# IGFBP5 (Insulin-like growth factor-binding protein 5), Bos taurus

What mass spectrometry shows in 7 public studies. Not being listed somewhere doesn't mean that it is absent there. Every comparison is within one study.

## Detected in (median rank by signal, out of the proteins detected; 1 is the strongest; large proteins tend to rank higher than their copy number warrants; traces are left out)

- vitreous humor  rank 140 of 1200 (1 study)
- anterior pituitary  rank 460 of 3800 (1 study)
- embryo  rank 1200 of 1700 (1 study)
- arcuate nucleus  rank 2700 of 4300 (1 study)

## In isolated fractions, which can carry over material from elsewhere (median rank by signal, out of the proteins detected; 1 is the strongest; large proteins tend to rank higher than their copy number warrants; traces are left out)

- articular cartilage, culture medium  rank 69 of 470 (1 study)
- bone, guanidine HCl extract  rank 120 of 620 (1 study)
- bone, hydroxylamine extract  rank 110 of 410 (1 study)
- blood serum, filter-retained particles  rank 240 of 1100 (1 study)

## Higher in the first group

- TNFα/IL-6/sIL-6R cytokines vs untreated — culture medium of knee articular cartilage explants from 1-2-week-old calves — 1.8x (n=3)
- injury plus cytokines vs untreated — culture medium of knee articular cartilage explants from 1-2-week-old calves — 2.9x (n=3)

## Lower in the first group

- dexamethasone vs untreated — culture medium of knee articular cartilage explants from 1-2-week-old calves — 2.4x (n=3)
- dexamethasone vs none, both with cytokines — culture medium of knee articular cartilage explants from 1-2-week-old calves — 20x (n=3)
- dexamethasone vs none, both with injury plus cytokines — culture medium of knee articular cartilage explants from 1-2-week-old calves — 13x (n=3)